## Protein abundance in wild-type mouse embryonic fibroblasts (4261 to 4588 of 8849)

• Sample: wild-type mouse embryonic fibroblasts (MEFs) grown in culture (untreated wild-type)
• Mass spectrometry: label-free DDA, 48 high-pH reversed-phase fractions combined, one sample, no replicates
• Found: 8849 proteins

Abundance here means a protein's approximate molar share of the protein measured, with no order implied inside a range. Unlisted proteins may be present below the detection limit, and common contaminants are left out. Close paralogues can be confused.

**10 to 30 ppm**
• Aatf – Protein AATF [Q9JKX4]
• Abcd1 – ATP-binding cassette sub-family D member 1 [P48410]
• Abhd5 – 1-acylglycerol-3-phosphate O-acyltransferase ABHD5 [Q9DBL9]
• Abl1 – Tyrosine-protein kinase ABL1 [P00520]
• Abt1 – Activator of basal transcription 1 [Q9QYL7]
• Acbd6 – Acyl-CoA-binding domain-containing protein 6 [Q9D061]
• Adam8 – Disintegrin and metalloproteinase domain-containing protein 8 [Q05910]
• Adamtsl4 – ADAMTS-like protein 4 [Q80T21]
• Adck1 – AarF domain-containing protein kinase 1 [Q9D0L4]
• Adgrl2 – Adhesion G protein-coupled receptor L2 [Q8JZZ7]
• Adss1 – Adenylosuccinate synthetase isozyme 1 [P28650]
• Ahctf1 – Protein ELYS [Q8CJF7]
• Ahsa2 – Activator of 90 kDa heat shock protein ATPase homolog 2 [Q8N9S3]
• Akap1 – A-kinase anchor protein 1, mitochondrial [O08715]
• Akap8l – A-kinase anchor protein 8-like [Q9R0L7]
• Akt3 – RAC-gamma serine/threonine-protein kinase [Q9WUA6]
• Alg1 – Chitobiosyldiphosphodolichol beta-mannosyltransferase [Q921Q3]
• Anapc10 – Anaphase-promoting complex subunit 10 [Q8K2H6]
• Ank3 – Ankyrin-3 [G5E8K5]
• Ankrd52 – Serine/threonine-protein phosphatase 6 regulatory ankyrin repeat subunit C [Q8BTI7]
• Appl2 – DCC-interacting protein 13-beta [Q8K3G9]
• Araf – Serine/threonine-protein kinase A-Raf [P04627]
• Arb2a – Cotranscriptional regulator ARB2A [Q3TNH5]
• Arhgap5 – Rho GTPase-activating protein 5 [P97393]
• Asah2 – Neutral ceramidase [Q9JHE3]
• Asb6 – Ankyrin repeat and SOCS box protein 6 [Q91ZU1]
• Ascc1 – Activating signal cointegrator 1 complex subunit 1 [Q9D8Z1]
• Asrgl1 – Isoaspartyl peptidase/L-asparaginase [Q8C0M9]
• Atp11a – Phospholipid-transporting ATPase IH [P98197]
• Atp2c1 – Calcium-transporting ATPase type 2C member 1 [Q80XR2]
• Atraid – All-trans retinoic acid-induced differentiation factor [Q6PGD0]
• Atxn3 – Ataxin-3 [Q9CVD2]
• Atxn7l3b – Ataxin-7-like protein 3B [Q3UD01]
• B3gat3 – Galactosylgalactosylxylosylprotein 3-beta-glucuronosyltransferase 3 [P58158]
• Bloc1s3 – Biogenesis of lysosome-related organelles complex 1 subunit 3 [Q5U5M8]
• Bloc1s4 – Biogenesis of lysosome-related organelles complex 1 subunit 4 [Q8VED2]
• Bnip3l – BCL2/adenovirus E1B 19 kDa protein-interacting protein 3-like [Q9Z2F7]
• Camlg – Guided entry of tail-anchored proteins factor CAMLG [P49070]
• Casp7 – Caspase-7 [P97864]
• Ccdc137 – Coiled-coil domain-containing protein 137 [Q8R0K4]
• Ccdc51 – Mitochondrial potassium channel [Q3URS9]
• Ccdc88a – Girdin [Q5SNZ0]
• Ccnd2 – G1/S-specific cyclin-D2 [P30280]
• Ccnh – Cyclin-H [Q61458]
• Cd82 – CD82 antigen [P40237]
• Cd84 – SLAM family member 5 [Q18PI6]
• Cdc26 – Anaphase-promoting complex subunit CDC26 [Q99JP4]
• Cdc42ep1 – Cdc42 effector protein 1 [Q91W92]
• Cdc42ep2 – Cdc42 effector protein 2 [Q8JZX9]
• Cdk2ap1 – Cyclin-dependent kinase 2-associated protein 1 [O35207]
• Cdkn2aip – CDKN2A-interacting protein [Q8BI72]
• Celf2 – CUGBP Elav-like family member 2 [Q9Z0H4]
• Cfap36 – Cilia- and flagella-associated protein 36 [Q8C6E0]
• Chac2 – Putative glutathione-specific gamma-glutamylcyclotransferase 2 [Q9CQG1]
• Chpf – Chondroitin sulfate synthase 2 [Q6IQX7]
• Chst7 – Carbohydrate sulfotransferase 7 [Q9EP78]
• Ciao2a – Cytosolic iron-sulfur assembly component 2A [Q9DCL2]
• Clu – Clusterin [Q06890]
• Cmtm3 – CKLF-like MARVEL transmembrane domain-containing protein 3 [Q99LJ5]
• Cmtr1 – Cap-specific mRNA (nucleoside-2'-O-)-methyltransferase 1 [Q9DBC3]
• Cnot7 – CCR4-NOT transcription complex subunit 7 [Q60809]
• Cog8 – Conserved oligomeric Golgi complex subunit 8 [Q9JJA2]
• Coq3 – Ubiquinone biosynthesis O-methyltransferase, mitochondrial [Q8BMS4]
• Coq7 – NADPH-dependent 3-demethoxyubiquinone 3-hydroxylase, mitochondrial [P97478]
• Coq8b – Atypical kinase COQ8B, mitochondrial [Q566J8]
• Cpne8 – Copine-8 [Q9DC53]
• Cpt1c – Palmitoyl thioesterase CPT1C [Q8BGD5]
• Ctdp1 – RNA polymerase II subunit A C-terminal domain phosphatase [Q7TSG2]
• Cux1 – Homeobox protein cut-like 1 [P53564]
• Cwc22 – Pre-mRNA-splicing factor CWC22 homolog [Q8C5N3]
• Dap – Death-associated protein 1 [Q91XC8]
• Ddx24 – ATP-dependent RNA helicase DDX24 [Q9ESV0]
• Dennd4c – DENN domain-containing protein 4C [A6H8H2]
• Dgat1 – Diacylglycerol O-acyltransferase 1 [Q9Z2A7]
• Dgcr8 – Microprocessor complex subunit DGCR8 [Q9EQM6]
• Dhcr7 – 7-dehydrocholesterol reductase [O88455]
• Dhrs3 – Short-chain dehydrogenase/reductase 3 [O88876]
• Dhrs9 – Dehydrogenase/reductase SDR family member 9 [Q58NB6]
• Dkk3 – Dickkopf-related protein 3 [Q9QUN9]
• Dmac2l – ATP synthase subunit s, mitochondrial [Q9CRA7]
• Dph2 – 2-(3-amino-3-carboxypropyl)histidine synthase subunit 2 [Q9CR25]
• Ebag9 – Receptor-binding cancer antigen expressed on SiSo cells [Q9D0V7]
• Eef1a2 – Elongation factor 1-alpha 2 [P62631]
• Elavl2/Elavl4 – ELAV-like protein 2 [Q60899]
• Elmo1 – Engulfment and cell motility protein 1 [Q8BPU7]
• Endog – Endonuclease G, mitochondrial [O08600]
• Eno2 – Gamma-enolase [P17183]
• Ephx2 – Bifunctional epoxide hydrolase 2 [P34914]
• Fam120c – Constitutive coactivator of PPAR-gamma-like protein 2 [Q8C3F2]
• Fbxw11 – F-box/WD repeat-containing protein 11 [Q5SRY7]
• Fcho2 – F-BAR domain only protein 2 [Q3UQN2]
• Fgfr1op2 – FGFR1 oncogene partner 2 homolog [Q9CRA9]
• Fhip2a – FHF complex subunit HOOK interacting protein 2A [Q8CDM8]
• Fosl2 – Fos-related antigen 2 [P47930]
• Foxp1 – Forkhead box protein P1 [P58462]
• Fpgs – Folylpolyglutamate synthase, mitochondrial [P48760]
• Fto – Alpha-ketoglutarate-dependent dioxygenase FTO [Q8BGW1]
• Fzd2 – Frizzled-2 [Q9JIP6]
• Galc – Galactocerebrosidase [P54818]
• Galnt7 – N-acetylgalactosaminyltransferase 7 [Q80VA0]
• Gbe1 – 1,4-alpha-glucan-branching enzyme [Q9D6Y9]
• Gbp2 – Guanylate-binding protein 2 [Q9Z0E6]
• Gde1 – Glycerophosphodiester phosphodiesterase 1 [Q9JL56]
• Gfer – FAD-linked sulfhydryl oxidase ALR [P56213]
• Ggct – Gamma-glutamylcyclotransferase [Q9D7X8]
• Gid4 – Glucose-induced degradation protein 4 homolog [Q9CPY6]
• Gnl2 – Nucleolar GTP-binding protein 2 [Q99LH1]
• Gnptg – N-acetylglucosamine-1-phosphotransferase subunit gamma [Q6S5C2]
• Gpkow – G-patch domain and KOW motifs-containing protein [Q56A08]
• Gpr107 – Protein GPR107 [Q8BUV8]
• Gpt2 – Alanine aminotransferase 2 [Q8BGT5]
• Gtf3c2 – General transcription factor 3C polypeptide 2 [Q8BL74]
• Gxylt1 – Glucoside xylosyltransferase 1 [Q3UHH8]
• Haus5 – HAUS augmin-like complex subunit 5 [Q9D786]
• Hax1 – HCLS1-associated protein X-1 [O35387]
• Hdac3 – Histone deacetylase 3 [O88895]
• Hdhd3 – Haloacid dehalogenase-like hydrolase domain-containing protein 3 [Q9CYW4]
• Hectd3 – E3 ubiquitin-protein ligase HECTD3 [Q3U487]
• Hells – Lymphocyte-specific helicase [Q60848]
• Hid1 – Protein HID1 [Q8R1F6]
• Hpf1 – Histone PARylation factor 1 [Q8CFE2]
• Ifi35 – Interferon-induced 35 kDa protein homolog [Q9D8C4]
• Ints10 – Integrator complex subunit 10 [Q8K2A7]
• Ints11 – Integrator complex subunit 11 [Q9CWS4]
• Ints4 – Integrator complex subunit 4 [Q8CIM8]
• Ints6 – Integrator complex subunit 6 [Q6PCM2]
• Irf2/Irf1 – Interferon regulatory factor 2 [P23906]
• Isg20l2 – Interferon-stimulated 20 kDa exonuclease-like 2 [Q3U1G5]
• Itpr3 – Inositol 1,4,5-trisphosphate-gated calcium channel ITPR3 [P70227]
• Itpripl2 – Inositol 1,4,5-trisphosphate receptor-interacting protein-like 2 [Q3UV16]
• Iws1 – Protein IWS1 homolog [Q8C1D8]
• Kat7 – Histone acetyltransferase KAT7 [Q5SVQ0]
• Katnb1 – Katanin p80 WD40 repeat-containing subunit B1 [Q8BG40]
• Kif11 – Kinesin-like protein KIF11 [Q6P9P6]
• Kif22 – Kinesin-like protein KIF22 [Q3V300]
• Klhl26 – Kelch-like protein 26 [Q8BGY4]
• Krt8 – Keratin, type II cytoskeletal 8 [P11679]
• Lage3 – EKC/KEOPS complex subunit Lage3 [Q9CR70]
• Lama5 – Laminin subunit alpha-5 [Q61001]
• Lars2 – Probable leucine--tRNA ligase, mitochondrial [Q8VDC0]
• Layn – Layilin [Q8C351]
• Lgals9 – Galectin-9 [O08573]
• Limd1 – LIM domain-containing protein 1 [Q9QXD8]
• Lpl – Lipoprotein lipase [P11152]
• Maip1 – m-AAA protease-interacting protein 1, mitochondrial [Q8BHE8]
• Man2c1 – Alpha-mannosidase 2C1 [Q91W89]
• Map1b – Microtubule-associated protein 1B [P14873]
• Map2k5 – Dual specificity mitogen-activated protein kinase kinase 5 [Q9WVS7]
• Map2k7 – Dual specificity mitogen-activated protein kinase kinase 7 [Q8CE90]
• Map3k2 – Mitogen-activated protein kinase kinase kinase 2 [Q61083]
• Mapk8 – Mitogen-activated protein kinase 8 [Q91Y86]
• Mark3 – MAP/microtubule affinity-regulating kinase 3 [Q03141]
• Mbd2 – Methyl-CpG-binding domain protein 2 [Q9Z2E1]
• Meak7 – MTOR-associated protein MEAK7 [Q8K0P3]
• Mecp2 – Methyl-CpG-binding protein 2 [Q9Z2D6]
• Med31 – Mediator of RNA polymerase II transcription subunit 31 [Q9CXU1]
• Mettl13 – eEF1A lysine and N-terminal methyltransferase [Q91YR5]
• Mfsd5 – Molybdate-anion transporter [Q921Y4]
• Mkln1 – Muskelin [O89050]
• Mmaa – Methylmalonic aciduria type A homolog, mitochondrial [Q8C7H1]
• Mnat1 – CDK-activating kinase assembly factor MAT1 [P51949]
• Mob2 – MOB kinase activator 2 [Q8VI63]
• Mrc1 – Macrophage mannose receptor 1 [Q61830]
• Mrpl10 – Large ribosomal subunit protein uL10m [Q3TBW2]
• Mrpl55 – Large ribosomal subunit protein mL55 [Q9CZ83]
• Mrpl58 – Large ribosomal subunit protein mL62 [Q8R035]
• Mvd – Diphosphomevalonate decarboxylase [Q99JF5]
• Myo18a – Unconventional myosin-XVIIIa [Q9JMH9]
• Nde1 – Nuclear distribution protein nudE homolog 1 [Q9CZA6]
• Ndrg2 – Protein NDRG2 [Q9QYG0]
• Nectin2 – Nectin-2 [P32507]
• Nedd1 – Protein NEDD1 [P33215]
• Nes – Nestin [Q6P5H2]
• Nfib – Nuclear factor 1 B-type [P97863]
• Nit1 – Deaminated glutathione amidase [Q8VDK1]
• Nmi – N-myc-interactor [O35309]
• Npepl1 – Probable aminopeptidase NPEPL1 [Q6NSR8]
• Nrp2 – Neuropilin-2 [O35375]
• Ntan1 – Protein N-terminal asparagine amidohydrolase [Q64311]
• Oas1a – 2'-5'-oligoadenylate synthase 1A [P11928]
• Ogfod1 – Prolyl 3-hydroxylase OGFOD1 [Q3U0K8]
• Pank3 – Pantothenate kinase 3 [Q8R2W9]
• Pcdhga4 – Protocadherin gamma-A4 [Q91XY4]
• Pcyt2 – Ethanolamine-phosphate cytidylyltransferase [Q922E4]
• Pdcl – Phosducin-like protein [Q9DBX2]
• Pde8a – High affinity cAMP-specific and IBMX-insensitive 3',5'-cyclic phosphodiesterase 8A [O88502]
• Peds1 – Plasmanylethanolamine desaturase 1 [Q99LQ7]
• Pelo – Protein pelota homolog [Q80X73]
• Phaf1 – Phagosome assembly factor 1 [Q922R1]
• Phf10 – PHD finger protein 10 [Q9D8M7]
• Pi4kb – Phosphatidylinositol 4-kinase beta [Q8BKC8]
• Pigu – GPI-anchor transamidase component PIGU [Q8K358]
• Pip4k2a – Phosphatidylinositol 5-phosphate 4-kinase type-2 alpha [O70172]
• Pithd1 – PITH domain-containing protein 1 [Q8BWR2]
• Pja2 – E3 ubiquitin-protein ligase Praja-2 [Q80U04]
• Plaat3 – Phospholipase A and acyltransferase 3 [Q8R3U1]
• Plch1 – 1-phosphatidylinositol 4,5-bisphosphate phosphodiesterase eta-1 [Q4KWH5]
• Pnkp – Bifunctional polynucleotide phosphatase/kinase [Q9JLV6]
• Pnpla8 – Calcium-independent phospholipase A2-gamma [Q8K1N1]
• Polr3h – DNA-directed RNA polymerase III subunit RPC8 [Q9D2C6]
• Pomgnt1 – Protein O-linked-mannose beta-1,2-N-acetylglucosaminyltransferase 1 [Q91X88]
• Ppig – Peptidyl-prolyl cis-trans isomerase G [A2AR02]
• Ppm1l – Protein phosphatase 1L [Q8BHN0]
• Ppp1r21 – Protein phosphatase 1 regulatory subunit 21 [Q3TDD9]
• Ppwd1 – Peptidylprolyl isomerase domain and WD repeat-containing protein 1 [Q8CEC6]
• Prim1 – DNA primase small subunit [P20664]
• Prkaca – cAMP-dependent protein kinase catalytic subunit alpha [P05132]
• Prpf39 – Pre-mRNA-processing factor 39 [Q8K2Z2]
• Prrc2a – Protein PRRC2A [Q7TSC1]
• Psen1 – Presenilin-1 [P49769]
• Pter – N-acetyltaurine hydrolase [Q60866]
• Ptpn12 – Tyrosine-protein phosphatase non-receptor type 12 [P35831]
• Ptrhd1 – Putative peptidyl-tRNA hydrolase PTRHD1 [D3Z4S3]
• Pusl1 – tRNA pseudouridine synthase-like 1 [A2ADA5]
• Pxk – PX domain-containing protein kinase-like protein [Q8BX57]
• Q8C5K5 – Uncharacterized protein CXorf38 homolog
• Qsox2 – Sulfhydryl oxidase 2 [Q3TMX7]
• Rab3b – Ras-related protein Rab-3B [Q9CZT8]
• Rab43 – Ras-related protein Rab-43 [Q8CG50]
• Rabgef1 – Rab5 GDP/GTP exchange factor [Q9JM13]
• Racgap1 – Rac GTPase-activating protein 1 [Q9WVM1]
• Rasa4 – Ras GTPase-activating protein 4 [Q6PFQ7]
• Rbm27 – RNA-binding protein 27 [Q5SFM8]
• Rbm45 – RNA-binding protein 45 [Q8BHN5]
• Rcbtb2 – RCC1 and BTB domain-containing protein 2 [Q99LJ7]
• Rdh13 – Retinol dehydrogenase 13 [Q8CEE7]
• Retreg3 – Reticulophagy regulator 3 [Q9CQV4]
• Rgs10 – Regulator of G-protein signaling 10 [Q9CQE5]
• Rmdn3 – Regulator of microtubule dynamics protein 3 [Q3UJU9]
• Rnaseh2a – Ribonuclease H2 subunit A [Q9CWY8]
• Rnaset2 – Ribonuclease T2 [Q9CQ01]
• Rrp36 – Ribosomal RNA processing protein 36 homolog [Q3UFY0]
• Rufy1 – RUN and FYVE domain-containing protein 1 [Q8BIJ7]
• Sars2 – Serine--tRNA ligase, mitochondrial [Q9JJL8]
• Sbf1 – Myotubularin-related protein 5 [Q6ZPE2]
• Scaf8 – SR-related and CTD-associated factor 8 [Q6DID3]
• Scrn3 – Secernin-3 [Q3TMH2]
• Sdhaf2 – Succinate dehydrogenase assembly factor 2, mitochondrial [Q8C6I2]
• Serinc3 – Serine incorporator 3 [Q9QZI9]
• Setd7 – Histone-lysine N-methyltransferase SETD7 [Q8VHL1]
• Sik3 – Serine/threonine-protein kinase SIK3 [Q6P4S6]
• Six1 – Homeobox protein SIX1 [Q62231]
• Slc35a2 – UDP-galactose translocator [Q9R0M8]
• Slc35a3 – UDP-N-acetylglucosamine transporter [Q8R1T4]
• Smim8 – Small integral membrane protein 8 [Q9CQQ0]
• Smurf2 – E3 ubiquitin-protein ligase SMURF2 [A2A5Z6]
• Specc1 – Cytospin-B [Q5SXY1]
• Srpk2 – SRSF protein kinase 2 [O54781]
• Stap1 – Signal-transducing adaptor protein 1 [Q9JM90]
• Stat2 – Signal transducer and activator of transcription 2 [Q9WVL2]
• Stc2 – Stanniocalcin-2 [O88452]
• Stk38l – Serine/threonine-protein kinase 38-like [Q7TSE6]
• Stk4 – Serine/threonine-protein kinase 4 [Q9JI11]
• Stn1 – CST complex subunit STN1 [Q8K2X3]
• Suds3 – Sin3 histone deacetylase corepressor complex component SDS3 [Q8BR65]
• Suox – Sulfite oxidase, mitochondrial [Q8R086]
• Surf1 – Surfeit locus protein 1 [P09925]
• Surf6 – Surfeit locus protein 6 [P70279]
• Syk – Tyrosine-protein kinase SYK [P48025]
• Taf10 – Transcription initiation factor TFIID subunit 10 [Q8K0H5]
• Tapt1 – Transmembrane anterior posterior transformation protein 1 [Q4VBD2]
• Tarbp2 – RISC-loading complex subunit TARBP2 [P97473]
• Tatdn1 – Deoxyribonuclease TATDN1 [Q6P8M1]
• Tbc1d17 – TBC1 domain family member 17 [Q8BYH7]
• Tbpl1 – TATA box-binding protein-like 1 [P62340]
• Tead1 – Transcriptional enhancer factor TEF-1 [P30051]
• Tefm – Transcription elongation factor, mitochondrial [Q5SSK3]
• Tgfb1 – Transforming growth factor beta-1 proprotein [P04202]
• Thap11 – THAP domain-containing protein 11 [Q9JJD0]
• Thbd – Thrombomodulin [P15306]
• Tle3 – Transducin-like enhancer protein 3 [Q08122]
• Tmcc3 – Transmembrane and coiled-coil domain protein 3 [Q8R310]
• Tmco3 – Transmembrane and coiled-coil domain-containing protein 3 [Q8BH01]
• Tmem104 – Transmembrane protein 104 [Q3TB48]
• Tmem115 – Transmembrane protein 115 [Q9WUH1]
• Tmem175 – Endosomal/lysosomal proton channel TMEM175 [Q9CXY1]
• Tmem230 – Transmembrane protein 230 [Q8CIB6]
• Tomm7 – Mitochondrial import receptor subunit TOM7 homolog [Q9D173]
• Tp53bp1 – TP53-binding protein 1 [P70399]
• Tpx2 – Targeting protein for Xklp2 [A2APB8]
• Trappc13 – Trafficking protein particle complex subunit 13 [Q3TIR1]
• Trip4 – Activating signal cointegrator 1 [Q9QXN3]
• Trmt6 – tRNA (adenine(58)-N(1))-methyltransferase non-catalytic subunit TRM6 [Q8CE96]
• Trpv2 – Transient receptor potential cation channel subfamily V member 2 [Q9WTR1]
• Trrap – Transformation/transcription domain-associated protein [Q80YV3]
• Tspan4 – Tetraspanin-4 [Q9DCK3]
• Tsr2 – Pre-rRNA-processing protein TSR2 homolog [Q8C8T8]
• Tubb3 – Tubulin beta-3 chain [Q9ERD7]
• Tubb4a – Tubulin beta-4A chain [Q9D6F9]
• Ubr5 – E3 ubiquitin-protein ligase UBR5 [Q80TP3]
• Ubtd2 – Ubiquitin domain-containing protein 2 [Q6PGH0]
• Ubxn6 – UBX domain-containing protein 6 [Q99PL6]
• Ugcg – Ceramide glucosyltransferase [O88693]
• Usp22 – Ubiquitin carboxyl-terminal hydrolase 22 [Q5DU02]
• Utp25 – U3 small nucleolar RNA-associated protein 25 homolog [Q8BTT6]
• Vcpip1 – Deubiquitinating protein VCPIP1 [Q8CDG3]
• Vps33b – Vacuolar protein sorting-associated protein 33B [P59016]
• Vps72 – Vacuolar protein sorting-associated protein 72 homolog [Q62481]
• Vti1a – Vesicle transport through interaction with t-SNAREs homolog 1A [O89116]
• Wasl – Actin nucleation-promoting factor WASL [Q91YD9]
• Wdfy2 – WD repeat and FYVE domain-containing protein 2 [Q8BUB4]
• Wrnip1 – ATPase WRNIP1 [Q91XU0]
• Xpo4 – Exportin-4 [Q9ESJ0]
• Ybey – Endoribonuclease YbeY [Q8CAV0]
• Ylpm1 – YLP motif-containing protein 1 [Q9R0I7]
• Ythdc1 – YTH domain-containing protein 1 [E9Q5K9]
• Zc3hav1 – Zinc finger CCCH-type antiviral protein 1 [Q3UPF5]
• Zswim8 – Zinc finger SWIM domain-containing protein 8 [Q3UHH1]
• Zwint – Outer kinetochore KNL1 complex subunit ZWINT [Q9CQU5]

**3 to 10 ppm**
• Atp1a3 – Sodium/potassium-transporting ATPase subunit alpha-3 [Q6PIC6]
• Cdk17 – Cyclin-dependent kinase 17 [Q8K0D0]
• Dnmbp – Dynamin-binding protein [Q6TXD4]
• Fdx2 – Ferredoxin-2, mitochondrial [Q9CPW2]
• Glce – D-glucuronyl C5-epimerase [Q9EPS3]
• Kif2c – Kinesin-like protein KIF2C [Q922S8]
• Mlycd – Malonyl-CoA decarboxylase, mitochondrial [Q99J39]
• Mrpl34 – Large ribosomal subunit protein bL34m [Q99N91]
• Mtrf1l – Peptide chain release factor 1-like, mitochondrial [Q8BJU9]
• Oplah – 5-oxoprolinase [Q8K010]
• Pacs2 – Phosphofurin acidic cluster sorting protein 2 [Q3V3Q7]
• Polr3e – DNA-directed RNA polymerase III subunit RPC5 [Q9CZT4]
• Psmf1 – Proteasome inhibitor PI31 subunit [Q8BHL8]
• Pycard – Apoptosis-associated speck-like protein containing a CARD [Q9EPB4]
• Rabepk – Rab9 effector protein with kelch motifs [Q8VCH5]
• Timmdc1 – Complex I assembly factor TIMMDC1, mitochondrial [Q8BUY5]
• Tvp23b – Golgi apparatus membrane protein TVP23 homolog B [Q9D8T4]
• Vps13c – Intermembrane lipid transfer protein VPS13C [Q8BX70]
• Ythdc2 – 3'-5' RNA helicase YTHDC2 [B2RR83]